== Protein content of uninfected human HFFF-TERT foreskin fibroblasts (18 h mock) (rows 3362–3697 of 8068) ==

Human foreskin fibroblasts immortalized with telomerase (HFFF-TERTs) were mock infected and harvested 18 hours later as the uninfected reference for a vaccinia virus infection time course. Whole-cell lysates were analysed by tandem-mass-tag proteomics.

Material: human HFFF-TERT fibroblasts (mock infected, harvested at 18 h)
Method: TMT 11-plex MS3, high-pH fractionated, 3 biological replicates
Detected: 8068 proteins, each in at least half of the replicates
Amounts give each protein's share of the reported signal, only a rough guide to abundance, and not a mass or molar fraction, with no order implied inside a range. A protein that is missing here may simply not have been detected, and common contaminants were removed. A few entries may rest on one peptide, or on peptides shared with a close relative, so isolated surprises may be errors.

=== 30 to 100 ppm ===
AAMDC (Mth938 domain-containing protein) [Q9H7C9]
ABHD10 (Palmitoyl-protein thioesterase ABHD10, mitochondrial) [Q9NUJ1]
ABI2 (Abl interactor 2) [Q9NYB9]
ACBD5 (Acyl-CoA-binding domain-containing protein 5) [Q5T8D3]
ACY1 (Aminoacylase-1) [Q03154]
ADO (2-aminoethanethiol dioxygenase) [Q96SZ5]
AGPAT3 (1-acyl-sn-glycerol-3-phosphate acyltransferase gamma) [Q9NRZ7]
AKT3 (RAC-gamma serine/threonine-protein kinase) [Q9Y243]
ALAD (Delta-aminolevulinic acid dehydratase) [P13716]
ALG2 (Alpha-1,3/1,6-mannosyltransferase ALG2) [Q9H553]
ANKRD11 (Ankyrin repeat domain-containing protein 11) [Q6UB99]
ANXA3 (Annexin A3) [P12429]
ARB2A (Cotranscriptional regulator ARB2A) [Q8WUF8]
ARHGAP10 (Rho GTPase-activating protein 10) [A1A4S6]
ARHGDIB (Rho GDP-dissociation inhibitor 2) [P52566]
ARID2 (AT-rich interactive domain-containing protein 2) [Q68CP9]
ARIH2 (E3 ubiquitin-protein ligase ARIH2) [O95376]
ARL6IP4 (ADP-ribosylation factor-like protein 6-interacting protein 4) [Q66PJ3]
ARMC1 (Armadillo repeat-containing protein 1) [Q9NVT9]
ARPP19 (cAMP-regulated phosphoprotein 19) [P56211]
ARRB1 (Beta-arrestin-1) [P49407]
ASCC2 (Activating signal cointegrator 1 complex subunit 2) [Q9H1I8]
ASL (Argininosuccinate lyase) [P04424]
ATAD1 (Outer mitochondrial transmembrane helix translocase) [Q8NBU5]
ATAD2 (ATPase family AAA domain-containing protein 2) [Q6PL18]
ATE1 (Arginyl-tRNA--protein transferase 1) [O95260]
ATP5MG (ATP synthase F(0) complex subunit g, mitochondrial) [O75964]
BABAM1 (BRISC and BRCA1-A complex member 1) [Q9NWV8]
BACH1 (Transcription regulator protein BACH1) [O14867]
BIRC2 (Baculoviral IAP repeat-containing protein 2) [Q13490]
BMP2K (BMP-2-inducible protein kinase) [Q9NSY1]
BRD3 (Bromodomain-containing protein 3) [Q15059]
BSDC1 (BSD domain-containing protein 1) [Q9NW68]
BTN2A1 (Butyrophilin subfamily 2 member A1) [Q7KYR7]
C2CD5 (C2 domain-containing protein 5) [Q86YS7]
C3 (Complement C3) [P01024]
CAMK2B (Calcium/calmodulin-dependent protein kinase type II subunit beta) [Q13554]
CAMK2G (Calcium/calmodulin-dependent protein kinase type II subunit gamma) [Q13555]
CAPN7 (Calpain-7) [Q9Y6W3]
CARHSP1 (Calcium-regulated heat-stable protein 1) [Q9Y2V2]
CASP2 (Caspase-2) [P42575]
CASP3 (Caspase-3) [P42574]
CASP7 (Caspase-7) [P55210]
CBL (E3 ubiquitin-protein ligase CBL) [P22681]
CBX8 (Chromobox protein homolog 8) [Q9HC52]
CCDC25 (Coiled-coil domain-containing protein 25) [Q86WR0]
CCN2 (CCN family member 2) [P29279]
CDR2 (Cerebellar degeneration-related protein 2) [Q01850]
CEMIP2 (Cell surface hyaluronidase CEMIP2) [Q9UHN6]
CENPB (Major centromere autoantigen B) [P07199]
CEP250 (Centrosome-associated protein CEP250) [Q9BV73]
CEP350 (Centrosome-associated protein 350) [Q5VT06]
CEP41 (Centrosomal protein of 41 kDa) [Q9BYV8]
CHMP7 (Charged multivesicular body protein 7) [Q8WUX9]
CKAP2 (Cytoskeleton-associated protein 2) [Q8WWK9]
CNST (Consortin) [Q6PJW8]
COMMD4 (COMM domain-containing protein 4) [Q9H0A8]
COPS6 (COP9 signalosome complex subunit 6) [Q7L5N1]
COPS7A (COP9 signalosome complex subunit 7a) [Q9UBW8]
COPZ1 (Coatomer subunit zeta-1) [P61923]
CPXM2 (Inactive carboxypeptidase-like protein X2) [Q8N436]
CRYAB (Alpha-crystallin B chain) [P02511]
CSNK1E (Casein kinase I isoform epsilon) [P49674]
CUL7 (Cullin-7) [Q14999]
CZIB (CXXC motif containing zinc binding protein) [Q9NWV4]
DENND4A (C-myc promoter-binding protein) [Q7Z401]
DES (Desmin) [P17661]
DHRS4L1 (Putative dehydrogenase/reductase SDR family member 4-like 1) [P0CG22]
DMD (Dystrophin) [P11532]
DNAAF10 (Dynein axonemal assembly factor 10) [Q96MX6]
DNAJA3 (DnaJ homolog subfamily A member 3, mitochondrial) [Q96EY1]
DNAJC16 (DnaJ homolog subfamily C member 16) [Q9Y2G8]
DNTTIP1 (Deoxynucleotidyltransferase terminal-interacting protein 1) [Q9H147]
DSN1 (Kinetochore-associated protein DSN1 homolog) [Q9H410]
DTD1 (D-aminoacyl-tRNA deacylase 1) [Q8TEA8]
DUS3L (tRNA-dihydrouridine(47) synthase [NAD(P)(+)]-like) [Q96G46]
ECHDC1 (Ethylmalonyl-CoA decarboxylase) [Q9NTX5]
EED (Polycomb protein EED) [O75530]
EEF1E1 (Eukaryotic translation elongation factor 1 epsilon-1) [O43324]
EFNB2 (Ephrin-B2) [P52799]
EIF4E2 (Eukaryotic translation initiation factor 4E type 2) [O60573]
ELP2 (Elongator complex protein 2) [Q6IA86]
EMC3 (ER membrane protein complex subunit 3) [Q9P0I2]
EML3 (Echinoderm microtubule-associated protein-like 3) [Q32P44]
ENOPH1 (Enolase-phosphatase E1) [Q9UHY7]
EPB41L1 (Band 4.1-like protein 1) [Q9H4G0]
EPB41L5 (Band 4.1-like protein 5) [Q9HCM4]
EPHB2 (Ephrin type-B receptor 2) [P29323]
EPS8L2 (Epidermal growth factor receptor kinase substrate 8-like protein 2) [Q9H6S3]
ERCC6 (DNA excision repair protein ERCC-6) [Q03468]
ERGIC1 (Endoplasmic reticulum-Golgi intermediate compartment protein 1) [Q969X5]
ETFDH (Electron transfer flavoprotein-ubiquinone oxidoreductase, mitochondrial) [Q16134]
EVI5 (Ecotropic viral integration site 5 protein homolog) [O60447]
FAM120C (Constitutive coactivator of PPAR-gamma-like protein 2) [Q9NX05]
FANCI (Fanconi anemia group I protein) [Q9NVI1]
FBXO22 (F-box only protein 22) [Q8NEZ5]
FBXO30 (F-box only protein 30) [Q8TB52]
FCHSD2 (F-BAR and double SH3 domains protein 2) [O94868]
FN3KRP (Ketosamine-3-kinase) [Q9HA64]
FRY (Protein furry homolog) [Q5TBA9]
FUT8 (Alpha-(1,6)-fucosyltransferase) [Q9BYC5]
FYTTD1 (UAP56-interacting factor) [Q96QD9]
GAR1 (H/ACA ribonucleoprotein complex subunit 1) [Q9NY12]
GCC1 (GRIP and coiled-coil domain-containing protein 1) [Q96CN9]
GCLC (Glutamate--cysteine ligase catalytic subunit) [P48506]
GFM2 (Ribosome-releasing factor 2, mitochondrial) [Q969S9]
GLTP (Glycolipid transfer protein) [Q9NZD2]
GOSR2 (Golgi SNAP receptor complex member 2) [O14653]
GPRIN1 (G protein-regulated inducer of neurite outgrowth 1) [Q7Z2K8]
GRK2 (Beta-adrenergic receptor kinase 1) [P25098]
GSPT2 (Eukaryotic peptide chain release factor GTP-binding subunit ERF3B) [Q8IYD1]
GTF3C3 (General transcription factor 3C polypeptide 3) [Q9Y5Q9]
HCFC2 (Host cell factor 2) [Q9Y5Z7]
HERC2 (E3 ubiquitin-protein ligase HERC2) [O95714]
HIBADH (3-hydroxyisobutyrate dehydrogenase, mitochondrial) [P31937]
HMCES (Abasic site processing protein HMCES) [Q96FZ2]
HMOX1 (Heme oxygenase 1) [P09601]
HNMT (Histamine N-methyltransferase) [P50135]
HPS3 (BLOC-2 complex member HPS3) [Q969F9]
HSPA12A (Heat shock 70 kDa protein 12A) [O43301]
IFI35 (Interferon-induced 35 kDa protein) [P80217]
IFT80 (Intraflagellar transport protein 80 homolog) [Q9P2H3]
IGF1R (Insulin-like growth factor 1 receptor) [P08069]
INPP1 (Inositol polyphosphate 1-phosphatase) [P49441]
INPP5F (Phosphatidylinositide phosphatase SAC2) [Q9Y2H2]
INTS12 (Integrator complex subunit 12) [Q96CB8]
INTS6 (Integrator complex subunit 6) [Q9UL03]
INTS9 (Integrator complex subunit 9) [Q9NV88]
IPO8 (Importin-8) [O15397]
ITPR1 (Inositol 1,4,5-trisphosphate-gated calcium channel ITPR1) [Q14643]
ITPRIP (Inositol 1,4,5-trisphosphate receptor-interacting protein) [Q8IWB1]
KCNMA1 (Calcium-activated potassium channel subunit alpha-1) [Q12791]
LAMP2 (Lysosome-associated membrane glycoprotein 2) [P13473]
LCMT1 (Leucine carboxyl methyltransferase 1) [Q9UIC8]
LDB3 (LIM domain-binding protein 3) [O75112]
LIG4 (DNA ligase 4) [P49917]
LIPA (Lysosomal acid lipase/cholesteryl ester hydrolase) [P38571]
LRRC41 (Leucine-rich repeat-containing protein 41) [Q15345]
LSM12 (Protein LSM12) [Q3MHD2]
LSM4 (U6 snRNA-associated Sm-like protein LSm4) [Q9Y4Z0]
LSM6 (U6 snRNA-associated Sm-like protein LSm6) [P62312]
LXN (Latexin) [Q9BS40]
LYN (Tyrosine-protein kinase Lyn) [P07948]
MACO1 (Macoilin) [Q8N5G2]
MAGI1 (Membrane-associated guanylate kinase, WW and PDZ domain-containing protein 1) [Q96QZ7]
MAP2 (Microtubule-associated protein 2) [P11137]
MAP4K3 (Mitogen-activated protein kinase kinase kinase kinase 3) [Q8IVH8]
MCU (Calcium uniporter protein, mitochondrial) [Q8NE86]
MECR (Enoyl-[acyl-carrier-protein] reductase, mitochondrial) [Q9BV79]
MED17 (Mediator of RNA polymerase II transcription subunit 17) [Q9NVC6]
METTL13 (eEF1A lysine and N-terminal methyltransferase) [Q8N6R0]
MFN1 (Mitofusin-1) [Q8IWA4]
MGARP (Protein MGARP) [Q8TDB4]
MIB1 (E3 ubiquitin-protein ligase MIB1) [Q86YT6]
MICALL2 (MICAL-like protein 2) [Q8IY33]
MID1 (E3 ubiquitin-protein ligase Midline-1) [O15344]
MIER1 (Mesoderm induction early response protein 1) [Q8N108]
MKLN1 (Muskelin) [Q9UL63]
MOB1B (MOB kinase activator 1B) [Q7L9L4]
MOB4 (MOB-like protein phocein) [Q9Y3A3]
MRPL1 (Large ribosomal subunit protein uL1m) [Q9BYD6]
MRPL16 (Large ribosomal subunit protein uL16m) [Q9NX20]
MRPL2 (Large ribosomal subunit protein uL2m) [Q5T653]
MRPL37 (Large ribosomal subunit protein mL37) [Q9BZE1]
MRPL46 (Large ribosomal subunit protein mL46) [Q9H2W6]
MRPS18A (Large ribosomal subunit protein mL66) [Q9NVS2]
MRPS23 (Small ribosomal subunit protein mS23) [Q9Y3D9]
MRPS26 (Small ribosomal subunit protein mS26) [Q9BYN8]
MRPS6 (Small ribosomal subunit protein bS6m) [P82932]
MRPS7 (Small ribosomal subunit protein uS7m) [Q9Y2R9]
MRTFB (Myocardin-related transcription factor B) [Q9ULH7]
MTIF3 (Translation initiation factor IF-3, mitochondrial) [Q9H2K0]
MTRES1 (Mitochondrial transcription rescue factor 1) [Q9P0P8]
MXRA8 (Matrix remodeling-associated protein 8) [Q9BRK3]
NADK2 (NAD kinase 2, mitochondrial) [Q4G0N4]
NCBP2 (Nuclear cap-binding protein subunit 2) [P52298]
NDUFA4 (Cytochrome c oxidase subunit NDUFA4) [O00483]
NDUFA9 (NADH dehydrogenase [ubiquinone] 1 alpha subcomplex subunit 9, mitochondrial) [Q16795]
NDUFB8 (NADH dehydrogenase [ubiquinone] 1 beta subcomplex subunit 8, mitochondrial) [O95169]
NDUFS3 (NADH dehydrogenase [ubiquinone] iron-sulfur protein 3, mitochondrial) [O75489]
NDUFS4 (NADH dehydrogenase [ubiquinone] iron-sulfur protein 4, mitochondrial) [O43181]
NDUFS8 (NADH dehydrogenase [ubiquinone] iron-sulfur protein 8, mitochondrial) [O00217]
NECTIN3 (Nectin-3) [Q9NQS3]
NEGR1 (Neuronal growth regulator 1) [Q7Z3B1]
NELFA (Negative elongation factor A) [Q9H3P2]
NENF (Neudesin) [Q9UMX5]
NIF3L1 (NIF3-like protein 1) [Q9GZT8]
NIPSNAP1 (Protein NipSnap homolog 1) [Q9BPW8]
NLE1 (Notchless protein homolog 1) [Q9NVX2]
NOL6 (Nucleolar protein 6) [Q9H6R4]
NOL9 (Polynucleotide 5'-hydroxyl-kinase NOL9) [Q5SY16]
NOP53 (Ribosome biogenesis protein NOP53) [Q9NZM5]
NSD3 (Histone-lysine N-methyltransferase NSD3) [Q9BZ95]
NSMAF (Protein FAN) [Q92636]
NT5C (5'(3')-deoxyribonucleotidase, cytosolic type) [Q8TCD5]
NT5C3A (Cytosolic 5'-nucleotidase 3A) [Q9H0P0]
NTPCR (Cancer-related nucleoside-triphosphatase) [Q9BSD7]
NUP58 (Nucleoporin p58/p45) [Q9BVL2]
NVL (Nuclear valosin-containing protein-like) [O15381]
ODR4 (Protein odr-4 homolog) [Q5SWX8]
PAFAH1B3 (Platelet-activating factor acetylhydrolase IB subunit alpha1) [Q15102]
PAG1 (Phosphoprotein associated with glycosphingolipid-enriched microdomains 1) [Q9NWQ8]
PAK4 (Serine/threonine-protein kinase PAK 4) [O96013]
PCBP4 (Poly(rC)-binding protein 4) [P57723]
PCCA (Propionyl-CoA carboxylase alpha chain, mitochondrial) [P05165]
PCF11 (Pre-mRNA cleavage complex 2 protein Pcf11) [O94913]
PDCL3 (Phosducin-like protein 3) [Q9H2J4]
PDGFRA (Platelet-derived growth factor receptor alpha) [P16234]
PDZRN3 (E3 ubiquitin-protein ligase PDZRN3) [Q9UPQ7]
PGAM5 (Serine/threonine-protein phosphatase PGAM5, mitochondrial) [Q96HS1]
PHACTR2 (Phosphatase and actin regulator 2) [O75167]
PNO1 (RNA-binding protein PNO1) [Q9NRX1]
POFUT2 (GDP-fucose protein O-fucosyltransferase 2) [Q9Y2G5]
POLD3 (DNA polymerase delta subunit 3) [Q15054]
POLDIP2 (Polymerase delta-interacting protein 2) [Q9Y2S7]
POLR1E (DNA-directed RNA polymerase I subunit RPA49) [Q9GZS1]
PPFIBP2 (Liprin-beta-2) [Q8ND30]
PPM1A (Protein phosphatase 1A) [P35813]
PPP1R2 (Protein phosphatase inhibitor 2) [P41236]
PPP3CB (Serine/threonine-protein phosphatase 2B catalytic subunit beta isoform) [P16298]
PPT1 (Palmitoyl-protein thioesterase 1) [P50897]
PRCC (Proline-rich protein PRCC) [Q92733]
PRKCI (Protein kinase C iota type) [P41743]
PRMT3 (Protein arginine N-methyltransferase 3) [O60678]
PRSS23 (Serine protease 23) [O95084]
PTEN (Phosphatidylinositol 3,4,5-trisphosphate 3-phosphatase and dual-specificity protein phosphatase PTEN) [P60484]
PTPRG (Receptor-type tyrosine-protein phosphatase gamma) [P23470]
PTRH2 (Peptidyl-tRNA hydrolase 2, mitochondrial) [Q9Y3E5]
PTTG1IP (Pituitary tumor-transforming gene 1 protein-interacting protein) [P53801]
PURB (Transcriptional regulator protein Pur-beta) [Q96QR8]
PWP2 (Periodic tryptophan protein 2 homolog) [Q15269]
QDPR (Dihydropteridine reductase) [P09417]
QRICH1 (Transcriptional regulator QRICH1) [Q2TAL8]
RAB2A (Ras-related protein Rab-2A) [P61019]
RAB35 (Ras-related protein Rab-35) [Q15286]
RABEPK (Rab9 effector protein with kelch motifs) [Q7Z6M1]
RAF1 (RAF proto-oncogene serine/threonine-protein kinase) [P04049]
RAVER1 (Ribonucleoprotein PTB-binding 1) [Q8IY67]
RBBP4 (Histone-binding protein RBBP4) [Q09028]
RBM12B (RNA-binding protein 12B) [Q8IXT5]
RBM34 (RNA-binding protein 34) [P42696]
RBM42 (RNA-binding protein 42) [Q9BTD8]
RBM5 (RNA-binding protein 5) [P52756]
RCL1 (RNA 3'-terminal phosphate cyclase-like protein) [Q9Y2P8]
RECQL5 (ATP-dependent DNA helicase Q5) [O94762]
REEP3 (Receptor expression-enhancing protein 3) [Q6NUK4]
RETSAT (All-trans-retinol 13,14-reductase) [Q6NUM9]
REXO4 (RNA exonuclease 4) [Q9GZR2]
RHOT2 (Mitochondrial Rho GTPase 2) [Q8IXI1]
RIOK1 (Serine/threonine-protein kinase RIO1) [Q9BRS2]
RMDN2 (Regulator of microtubule dynamics protein 2) [Q96LZ7]
RNASEH2A (Ribonuclease H2 subunit A) [O75792]
RPA3 (Replication protein A 14 kDa subunit) [P35244]
RPUSD2 (Pseudouridylate synthase RPUSD2) [Q8IZ73]
SAMD4A (Protein Smaug homolog 1) [Q9UPU9]
SAMD9 (Sterile alpha motif domain-containing protein 9) [Q5K651]
SBNO1 (Protein strawberry notch homolog 1) [A3KN83]
SDF2 (Stromal cell-derived factor 2) [Q99470]
SEPTIN5 (Septin-5) [Q99719]
SERPINE2 (Glia-derived nexin) [P07093]
SHMT1 (Serine hydroxymethyltransferase, cytosolic) [P34896]
SIN3B (Paired amphipathic helix protein Sin3b) [O75182]
SLC16A1 (Monocarboxylate transporter 1) [P53985]
SLC20A2 (Sodium-dependent phosphate transporter 2) [Q08357]
SLC25A6 (ADP/ATP translocase 3) [P12236]
SLC27A4 (Long-chain fatty acid transport protein 4) [Q6P1M0]
SLMAP (Sarcolemmal membrane-associated protein) [Q14BN4]
SMNDC1 (Survival of motor neuron-related-splicing factor 30) [O75940]
SMYD2 (N-lysine methyltransferase SMYD2) [Q9NRG4]
SNX8 (Sorting nexin-8) [Q9Y5X2]
SOS1 (Son of sevenless homolog 1) [Q07889]
SRPK1 (SRSF protein kinase 1) [Q96SB4]
SSR1 (Translocon-associated protein subunit alpha) [P43307]
STAT5A (Signal transducer and activator of transcription 5A) [P42229]
STBD1 (Starch-binding domain-containing protein 1) [O95210]
STON1 (Stonin-1) [Q9Y6Q2]
SUMF2 (Inactive C-alpha-formylglycine-generating enzyme 2) [Q8NBJ7]
SUZ12 (Polycomb protein SUZ12) [Q15022]
SYNJ1 (Synaptojanin-1) [O43426]
TACO1 (Translational activator of cytochrome c oxidase 1) [Q9BSH4]
TAF4 (Transcription initiation factor TFIID subunit 4) [O00268]
TANK (TRAF family member-associated NF-kappa-B activator) [Q92844]
TAP2 (Antigen peptide transporter 2) [Q03519]
TASOR2 (Protein TASOR 2) [Q5VWN6]
TATDN1 (Deoxyribonuclease TATDN1) [Q6P1N9]
TAX1BP3 (Tax1-binding protein 3) [O14907]
TBC1D17 (TBC1 domain family member 17) [Q9HA65]
TBCC (Tubulin-specific chaperone C) [Q15814]
TBK1 (Serine/threonine-protein kinase TBK1) [Q9UHD2]
TFPI2 (Tissue factor pathway inhibitor 2) [P48307]
TGFB2 (Transforming growth factor beta-2 proprotein) [P61812]
THG1L (Probable tRNA(His) guanylyltransferase) [Q9NWX6]
THOC7 (THO complex subunit 7) [Q6I9Y2]
THSD4 (Thrombospondin type-1 domain-containing protein 4) [Q6ZMP0]
THUMPD3 (tRNA (guanine(6)-N(2))-methyltransferase THUMP3) [Q9BV44]
TIA1 (Cytotoxic granule associated RNA binding protein TIA1) [P31483]
TIMP2 (Metalloproteinase inhibitor 2) [P16035]
TJAP1 (Tight junction-associated protein 1) [Q5JTD0]
TK1 (Thymidine kinase, cytosolic) [P04183]
TLE4 (Transducin-like enhancer protein 4) [Q04727]
TM9SF2 (Transmembrane 9 superfamily member 2) [Q99805]
TMEM119 (Transmembrane protein 119) [Q4V9L6]
TOMM22 (Mitochondrial import receptor subunit TOM22 homolog) [Q9NS69]
TOR1A (Torsin-1A) [O14656]
TOR1B (Torsin-1B) [O14657]
TOR4A (Torsin-4A) [Q9NXH8]
TRIM3 (Tripartite motif-containing protein 3) [O75382]
TRMT1 (tRNA (guanine(26)-N(2))-dimethyltransferase) [Q9NXH9]
TXNDC17 (Thioredoxin domain-containing protein 17) [Q9BRA2]
TXNDC9 (Thioredoxin domain-containing protein 9) [O14530]
UBAP2 (Ubiquitin-associated protein 2) [Q5T6F2]
UBE2J1 (Ubiquitin-conjugating enzyme E2 J1) [Q9Y385]
UBE2V2 (Ubiquitin-conjugating enzyme E2 variant 2) [Q15819]
UBL5 (Ubiquitin-like protein 5) [Q9BZL1]
UBP1 (Upstream-binding protein 1) [Q9NZI7]
UBR3 (E3 ubiquitin-protein ligase UBR3) [Q6ZT12]
UBXN6 (UBX domain-containing protein 6) [Q9BZV1]
UCHL3 (Ubiquitin carboxyl-terminal hydrolase isozyme L3) [P15374]
UPP1 (Uridine phosphorylase 1) [Q16831]
URGCP (Up-regulator of cell proliferation) [Q8TCY9]
USP13 (Ubiquitin carboxyl-terminal hydrolase 13) [Q92995]
USP28 (Ubiquitin carboxyl-terminal hydrolase 28) [Q96RU2]
UTP11 (Probable U3 small nucleolar RNA-associated protein 11) [Q9Y3A2]
VIPAS39 (Spermatogenesis-defective protein 39 homolog) [Q9H9C1]
VIRMA (Protein virilizer homolog) [Q69YN4]
VPS8 (Vacuolar protein sorting-associated protein 8 homolog) [Q8N3P4]
VRK1 (Serine/threonine-protein kinase VRK1) [Q99986]
WASHC3 (WASH complex subunit 3) [Q9Y3C0]
WBP4 (WW domain-binding protein 4) [O75554]
WDR74 (WD repeat-containing protein 74) [Q6RFH5]
WDR77 (Methylosome protein WDR77) [Q9BQA1]
ZBTB21 (Zinc finger and BTB domain-containing protein 21) [Q9ULJ3]
ZEB2 (Zinc finger E-box-binding homeobox 2) [O60315]
ZFHX3 (Zinc finger homeobox protein 3) [Q15911]
ZFYVE19 (Abscission/NoCut checkpoint regulator) [Q96K21]
ZMAT2 (Zinc finger matrin-type protein 2) [Q96NC0]